# hemO – Heme oxygenase, Pseudomonas putida

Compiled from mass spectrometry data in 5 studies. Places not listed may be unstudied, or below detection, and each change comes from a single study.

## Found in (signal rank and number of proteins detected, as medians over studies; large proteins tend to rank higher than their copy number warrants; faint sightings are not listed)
- cultured cells  rank 1100 of 2000 (3 studies, 950 to 1200)

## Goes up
- p-coumarate added to D-alanine and L-malate vs D-alanine and L-malate alone [engineered Pseudomonas putida KT2440 strain grown in M9 minimal medium]: quantified only in pCA + ala + mal (n=3)
- acetate vs glucose as sole carbon source [rhamnolipid-producing Pseudomonas putida JAG1 (KT2440 derivative) cells grown in M9 mineral medium]: 2.4-fold (n=5)

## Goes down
- isoprenol vs no isoprenol [Pseudomonas putida KT2440 strain HGL0640 cultured in M9 glucose medium]: quantified only in 0640 no isoprenol (n=3)